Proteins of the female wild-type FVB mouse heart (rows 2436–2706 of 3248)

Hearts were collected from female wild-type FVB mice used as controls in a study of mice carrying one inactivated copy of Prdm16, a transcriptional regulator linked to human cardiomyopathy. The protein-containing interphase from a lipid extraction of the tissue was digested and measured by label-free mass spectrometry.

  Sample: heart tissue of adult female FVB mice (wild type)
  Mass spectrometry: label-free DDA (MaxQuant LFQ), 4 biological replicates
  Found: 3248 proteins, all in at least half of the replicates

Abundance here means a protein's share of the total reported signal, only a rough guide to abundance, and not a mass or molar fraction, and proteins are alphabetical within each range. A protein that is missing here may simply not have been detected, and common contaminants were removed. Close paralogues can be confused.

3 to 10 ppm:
  1600014C10Rik
  Aars2
  Abcf3
  Abhd12
  Acbd3
  Acin1
  Adprs
  Ahsp
  Akap6
  Akap9
  Angpt1
  Aox1
  Arf4
  Arf5
  Arfgap1
  Arhgap1
  Arpc5l
  Asl
  Atg3
  Atp6v1h
  Bax
  Brcc3
  C1qb
  Cacnb2
  Cad
  Caskin2
  Ccdc22
  Ccny
  CEFIP
  Cenpv
  Cfd
  Chchd7
  Chordc1
  Chtop
  Ciao3
  Clec1b
  Cnst
  Coa5
  Coq10b
  Cox6a2
  Cpq
  Cyb5b
  Cyth1
  Dctn4
  Ddi2
  Dennd4c
  Dhx15
  Dhx30
  Dnajb5
  Dpp9
  Eif3m
  Eif4e
  Eif4g3
  Eln
  Elp4
  Emc1
  Emc7
  Emc8
  Enpep
  Epb41l3
  Epm2a
  Epn1
  Epn3
  Eppk1
  Exoc8
  Fam114a2
  Fam120c
  Fam210a
  Fasn
  Fv1
  Gbp7
  Gclc
  Glyr1
  Gmppb
  Gnao1
  Gnl1
  Gnpda1
  Golga2
  Gp6
  Gpld1
  Gpt2
  Grb10
  Grcc10
  Gstm4
  Gstt1
  Gtpbp1
  Gucy1b1
  Hax1
  Hectd3
  Hprt1
  Hs1bp3
  Hspb3
  Iah1
  Igf2r
  Ilvbl
  Ipo9
  Isyna1
  Itga5
  Itgb2
  Jph1
  Kcmf1
  Kif13b
  Lcp2
  Lifr
  Limd1
  Lman1
  Lpcat3
  Lpgat1
  Lrba
  Lrrc1
  Lrrc40
  Ltbp4
  Lypla2
  Lyrm4
  Man2c1
  Map1b
  Mapk8ip3
  Mapk9
  Mark3
  Mgl2
  Mical3
  Mlf1
  Mmgt1
  Mpig6b
  Mrpl32
  Mrpl44
  Mrpl49
  Mrps15
  Mrps18c
  Mrps26
  Mtg1
  Mto1
  Mtor
  Myadm
  Myg1
  Naa25
  Naa50
  Nae1
  Naga
  Nagk
  Nckap1
  Ndufaf7
  Ngly1
  Niban1
  Nif3l1
  Nop58
  Nppa
  Nrdc
  Nrp1
  Nt5c
  Nudt6
  Nudt9
  Nup153
  Nup62
  Ociad2
  Odf2
  Oga
  Osbpl3
  P01810 (Ig heavy chain V region J539)
  Parp3
  Pcdh1
  Pdxdc1
  Pik3r1
  Pin1
  Pip4k2b
  Pisd
  Pitpnb
  Pkp4
  Plcb3
  Plcg2
  Pnpla8
  Polr2b
  Ppm1f
  Ppox
  Ppp6r2
  Prkab2
  Prpsap1
  Prune2
  Psmb8
  Pspc1
  Ptgs1
  Ptma
  Ptprm
  Pts
  Puf60
  Q91V76 (Ester hydrolase C11orf54 homolog)
  Q99KU6 (Bombesin receptor-activated protein C6orf89 homolog)
  Ranbp3
  Rap1gds1
  Raph1
  Rcsd1
  Retn
  Rftn1
  Rhog
  Rnaset2b/Rnaset2a
  Rnf123
  Rock1
  Rpl30
  Rps24
  Rps6ka3
  Rraga/Rragb
  Sbds
  Scrn2
  Sec24b
  Sec63
  Selenof
  Sephs1
  Sephs2
  Septin6
  Setd3
  Shmt1
  Slamf1
  Slc25a29
  Slc3a2
  Smad2/Smad3/Smad9
  Smap1
  Smap2
  Smarca2
  Smyd2
  Snap29
  Sncg
  Sntb1
  Snx27
  Spart
  Spcs1
  Src
  Srp72
  Stam
  Steap4
  Stk39
  Stk4
  Stx8
  Stxbp1
  Sub1
  Swap70
  Syk
  Tatdn1
  Tbxas1
  Tfg
  Tfrc
  Tgtp1/Tgtp2
  Timm17b
  Timp3
  Tm9sf4
  Tmed9
  Tmem109
  Tmem177
  Tmem223
  Tmx3
  Tppp
  Triobp
  Trip6
  Tstd3
  Tubb3
  Txnip
  Txnrd3
  U2af1
  Ubap2
  Ubash3b
  Ube2r2
  Ubfd1
  Uqcc2
  Usp10
  Usp28
  Vars2
  Wasl
  Wbp2
  Wdfy1
  Xpo7
  Yes1
  Zc3h15